**Rps4x – Small ribosomal subunit protein eS4 in Mus musculus [P62702] (entries 1 to 202 of 607)**

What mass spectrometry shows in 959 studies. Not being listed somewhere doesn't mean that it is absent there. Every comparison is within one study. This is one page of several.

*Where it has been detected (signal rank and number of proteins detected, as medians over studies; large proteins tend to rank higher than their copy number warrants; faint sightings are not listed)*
BMA3.1A7 cells — rank 28 of 5500 (1 study)
hematopoietic progenitor cells — rank 38 of 6600 (1 study)
pancreatic epithelial cells — rank 40 of 5400 (1 study)
somites — rank 50 of 7500 (1 study)
blood progenitor cells — rank 53 of 8300 (1 study)
activated B cells — rank 54 of 7800 (2 studies, 34 to 73)
IMG microglial cells — rank 54 of 7700 (2 studies, 42 to 65)
bone marrow inflammatory monocytes — rank 50 of 6700 (1 study)
anterior presomitic mesoderm — rank 54 of 7500 (1 study)
N9 microglia — rank 51 of 6300 (1 study)
CLU177 cells — rank 42 of 4100 (1 study)
posterior presomitic mesoderm — rank 58 of 7400 (1 study)
cytotoxic T cells — rank 56 of 6600 (5 studies, 49 to 74)
head — rank 54 of 5800 (1 study)
MEF cells — rank 51 of 5100 (1 study)
embryonic stem cells — rank 52 of 4900 (26 studies, middle half 40 to 82)
BV-2 cells — rank 61 of 6000 (5 studies, 50 to 170)
lineage-negative bone marrow cells — rank 50 of 4000 (1 study)
T-cell blasts — rank 51 of 4100 (1 study)
leukemia stem cells — rank 63 of 6100 (2 studies, 47 to 79)
mIMCD-3 cells — rank 60 of 5100 (2 studies, 56 to 65)
Ba/F3 cells — rank 62 of 4900 (3 studies, 42 to 81)
Y1 cells — rank 52 of 3400 (1 study)
natural killer cells — rank 60 of 4600 (2 studies, 52 to 69)
CD8+ T cells — rank 73 of 6500 (15 studies, middle half 46 to 91)
γδT17 cells — rank 72 of 6100 (1 study)
cortical projection neurons — rank 35 of 1400 (1 study)
retinal progenitor cells — rank 64 of 4700 (1 study)
LM3 cells — rank 71 of 5800 (1 study)
gastruloids — rank 68 of 5000 (1 study)
Paneth cells (Mus musculus with Salmonella enterica) — rank 67 of 4600 (1 study)
liver-recruited macrophages — rank 68 of 4600 (1 study)
CT26 cells — rank 46 of 2100 (1 study)
primary myoblasts — rank 72 of 5000 (2 studies, 63 to 82)
fibroblasts — rank 82 of 6400 (2 studies, 81 to 82)
preCFU-E bone marrow progenitors — rank 68 of 4400 (1 study)
intestinal organoids — rank 70 of 4600 (3 studies, 66 to 140)
submandibular gland — rank 65 of 3900 (1 study)
Paneth cells — rank 72 of 4600 (1 study)
MutuDC cells — rank 89 of 6400 (1 study)
kidney medullary cells — rank 74 of 4200 (1 study)
blastocyst — rank 75 of 4200 (5 studies, 57 to 160)
lung tumor-derived cells — rank 50 of 1800 (1 study)
CGR8 cells — rank 92 of 6000 (1 study)
preosteoclasts — rank 90 of 5600 (1 study)
spinal cord macrophages — rank 110 of 8400 (1 study)
RAW264.7 cells (Mus musculus with Streptococcus suis) — rank 66 of 2800 (1 study)
cultured microglia — rank 110 of 7000 (1 study)
naive CD8+ T cells — rank 88 of 4700 (2 studies, 72 to 100)
small cell lung cancer cells — rank 97 of 5700 (1 study)
AML cells — rank 97 of 5600 (1 study)
colon (Mus musculus with Citrobacter rodentium) — rank 91 of 4700 (1 study)
neuroblastoma tumor — rank 120 of 8200 (2 studies, 97 to 140)
pluripotent stem cells — rank 110 of 7000 (1 study)
spleen B cells — rank 100 of 5900 (2 studies, 96 to 110)
thymus — rank 120 of 7800 (3 studies, 100 to 720)
CD4+ T cells — rank 110 of 6100 (9 studies, middle half 97 to 130)
bEnd.3 cells — rank 100 of 5300 (2 studies)
LSK hematopoietic stem and progenitor cells — rank 55 of 1500 (1 study)
tenocytes — rank 110 of 6200 (1 study)
bone marrow monocytes — rank 93 of 4100 (1 study)
NIH-3T3 cells — rank 94 of 4100 (10 studies, middle half 73 to 100)
Neuro-2a cells — rank 110 of 5200 (4 studies, 53 to 150)
marginal zone B cells — rank 110 of 4900 (1 study)
cancer-associated fibroblasts — rank 110 of 5500 (1 study)
splenic marginal zone B cells — rank 110 of 4900 (1 study)
LLC cells — rank 110 of 5500 (1 study)
small intestine — rank 110 of 5200 (3 studies, 100 to 280)
MPC3 cells — rank 78 of 2500 (1 study)
lymph node fibroblastic reticular cells — rank 82 of 2800 (1 study)
preMegE bone marrow progenitors — rank 100 of 4200 (1 study)
C2C12 cells — rank 120 of 6100 (2 studies, 110 to 140)
EpH4 cells — rank 67 of 1800 (1 study)
B cells — rank 120 of 6000 (3 studies, 110 to 260)
spermatogonia — rank 120 of 5900 (2 studies, 95 to 150)
AML12 cells — rank 100 of 4100 (3 studies, 80 to 120)
distal colon — rank 130 of 6000 (1 study)
pancreatic cancer cells — rank 140 of 7100 (1 study)
spinal cord neural stem cells — rank 120 of 5400 (1 study)
Th17 cells — rank 110 of 4600 (2 studies, 63 to 160)
bone marrow pro/pre-B cells — rank 110 of 4200 (1 study)
mast cells — rank 140 of 6600 (1 study)
immortalized macrophages — rank 98 of 3400 (2 studies, 54 to 140)
peritoneal macrophages — rank 140 of 6800 (1 study)
proximal colon — rank 130 of 5900 (1 study)
Th2 cells — rank 140 of 7200 (2 studies, 50 to 240)
embryonic fibroblasts — rank 120 of 4800 (26 studies, middle half 59 to 150)
GT1-7 cells — rank 100 of 3700 (1 study)
mammary tumor cells — rank 90 of 2800 (2 studies, 81 to 99)
NSC-34 cells — rank 140 of 6300 (1 study)
pancreas — rank 76 of 1800 (6 studies, 59 to 170)
immortalized bone marrow-derived macrophages — rank 120 of 4400 (5 studies, 20 to 190)
pancreatic cancer organoids — rank 130 of 5100 (1 study)
spermatocytes — rank 150 of 7000 (1 study)
neocortex — rank 130 of 5100 (1 study)
Hepa 1-6 cells — rank 140 of 6100 (2 studies, 120 to 160)
Pfa1 cells — rank 120 of 4100 (1 study)
MH22a cells — rank 150 of 6300 (1 study)
cardiac outflow tract — rank 150 of 6200 (1 study)
skin fibroblasts — rank 140 of 5400 (1 study)
osteoclasts — rank 110 of 3400 (1 study)
muscle stem cells — rank 140 of 5900 (2 studies, 34 to 260)
spinal cord stem cell cultures — rank 130 of 4900 (1 study)
neural progenitor cells — rank 93 of 2400 (3 studies, 52 to 100)
lymph node T cells — rank 160 of 7000 (1 study)
spleen — rank 150 of 6100 (13 studies, middle half 100 to 190)
kidney tubules — rank 150 of 6100 (2 studies, 140 to 170)
C2C12 myoblasts — rank 82 of 1700 (1 study)
tail tendon — rank 96 of 2300 (1 study)
reticulocytes — rank 92 of 2000 (1 study)
neural stem cells — rank 120 of 3600 (4 studies, 38 to 370)
Hoxb8 progenitor cells — rank 140 of 4800 (1 study)
intestinal villus — rank 67 of 1000 (1 study)
dorsal root ganglion — rank 190 of 7900 (3 studies, 68 to 380)
inhibitory forebrain neurons — rank 130 of 3800 (1 study)
forepaw — rank 120 of 3500 (1 study)
B16 cells — rank 160 of 5600 (1 study)
embryonic cerebral cortex — rank 170 of 6200 (2 studies, 140 to 200)
pancreatic islets — rank 160 of 5500 (7 studies, 100 to 400)
calvaria — rank 150 of 4600 (1 study)
J774A.1 cells — rank 120 of 3200 (2 studies, 33 to 210)
paw skin — rank 180 of 6900 (2 studies, 160 to 200)
B16-F10 cells — rank 190 of 7400 (1 study)
sublingual gland — rank 140 of 3900 (1 study)
Hoxb8-FL cells — rank 120 of 2600 (1 study)
iKras PDAC cells — rank 160 of 5100 (1 study)
back skin — rank 140 of 3600 (1 study)
hippocampal CA pyramidal cell layer — rank 140 of 3800 (1 study)
macrophages — rank 170 of 5500 (2 studies, 150 to 190)
KP-1 cells — rank 140 of 3600 (1 study)
jejunum — rank 160 of 4500 (4 studies, 75 to 770)
3T3-L1 adipocytes — rank 130 of 3000 (1 study)
reprogrammed hepatocytes — rank 150 of 3800 (1 study)
calvarial osteoblasts — rank 170 of 4800 (1 study)
Hoxb8-derived macrophages — rank 180 of 5100 (2 studies, 150 to 200)
granulosa cells — rank 140 of 3200 (1 study)
bone marrow — rank 130 of 2600 (5 studies, 120 to 200)
cortical cultures (Mus musculus with Human alphaherpesvirus 1) — rank 160 of 4100 (1 study)
ileum — rank 100 of 1600 (3 studies, 88 to 310)
C2C12 myotubes — rank 150 of 3700 (4 studies, 76 to 330)
pericytes — rank 180 of 5000 (1 study)
fetal liver HSPCs — rank 160 of 3800 (1 study)
RIL-175 cells — rank 110 of 1900 (1 study)
cortical thymic epithelial cells — rank 140 of 2900 (1 study)
lens — rank 140 of 3100 (2 studies, 130 to 150)
kidney glomerulus — rank 240 of 8800 (1 study)
forebrain excitatory neurons — rank 180 of 4700 (1 study)
naive CD4+ T cells — rank 150 of 3500 (4 studies, 110 to 250)
alveolar macrophages — rank 170 of 4000 (1 study)
lung tumor — rank 190 of 5000 (2 studies, 170 to 200)
cardiac endothelial cells — rank 120 of 2100 (1 study)
T cells — rank 190 of 5100 (4 studies, 81 to 270)
ovary — rank 230 of 6900 (2 studies, 210 to 240)
ML-1 cells — rank 230 of 7000 (1 study)
ear dermis — rank 120 of 2000 (1 study)
colon — rank 160 of 3300 (12 studies, middle half 140 to 210)
RAW264.7 cells — rank 170 of 3800 (6 studies, 41 to 330)
back skin dermis — rank 120 of 1900 (1 study)
embryo head — rank 240 of 7400 (1 study)
skin — rank 140 of 2600 (4 studies, 110 to 260)
stomach — rank 240 of 7700 (3 studies, 160 to 370)
intestinal crypts — rank 170 of 3800 (2 studies, 130 to 220)
cecum — rank 190 of 4200 (1 study)
microglia — rank 220 of 5600 (10 studies, middle half 150 to 540)
Pfa1 embryonic fibroblasts — rank 130 of 1900 (1 study)
intestinal crypt (Paneth cell-enriched) — rank 92 of 1000 (1 study)
cortical neurons — rank 200 of 4900 (9 studies, middle half 180 to 280)
prostate — rank 160 of 3100 (2 studies, 140 to 180)
intestinal epithelial cells — rank 250 of 7300 (1 study)
mini-oocytes — rank 230 of 6000 (1 study)
bone marrow-derived dendritic cells (Mus musculus with Murine coronavirus) — rank 150 of 2600 (1 study)
blood basophils — rank 180 of 3700 (1 study)
activated splenocytes — rank 220 of 5000 (1 study)
gastric epithelial cells — rank 200 of 4400 (1 study)
cortical astrocytes — rank 190 of 3900 (2 studies, 160 to 220)
induced regulatory T cells — rank 190 of 3800 (1 study)
bone marrow-derived dendritic cells — rank 170 of 2900 (2 studies, 150 to 180)
pelvis — rank 240 of 6100 (1 study)
hippocampal neurons — rank 270 of 7300 (2 studies, 160 to 380)
ileum (Mus musculus with Schistosoma mansoni) — rank 100 of 1100 (1 study)
liver sinusoidal endothelial cells — rank 260 of 6500 (1 study)
embryo — rank 240 of 5400 (2 studies, 52 to 430)
forearm bone — rank 270 of 6400 (1 study)
small intestine epithelium — rank 220 of 4200 (2 studies, 170 to 270)
thoracic aorta — rank 300 of 7900 (1 study)
hepatoma cells — rank 320 of 8600 (1 study)
E0771 cells — rank 270 of 6000 (1 study)
lens fiber cells — rank 160 of 2300 (1 study)
nucleus pulposus — rank 230 of 4300 (1 study)
bone marrow-derived macrophages — rank 210 of 3600 (13 studies, middle half 150 to 240)
splenic red pulp macrophages — rank 280 of 6400 (1 study)
cortical neurons (Mus musculus with West Nile virus) — rank 250 of 4800 (1 study)
TtT/GF cells — rank 160 of 2000 (1 study)
lung adenocarcinoma cells — rank 270 of 5500 (1 study)
peritoneal exudate cells — rank 260 of 4700 (1 study)
embryonic heart ventricle — rank 84 of 500 (1 study)
glomerulus — rank 240 of 4200 (5 studies, 150 to 620)
muscle satellite cells — rank 200 of 2700 (1 study)
activated CD4+ T cells — rank 260 of 4600 (2 studies, 250 to 280)
colonic mucus — rank 150 of 1500 (1 study)
large intestine — rank 340 of 7300 (1 study)
colon epithelium (Mus musculus with Citrobacter rodentium) — rank 310 of 6300 (1 study)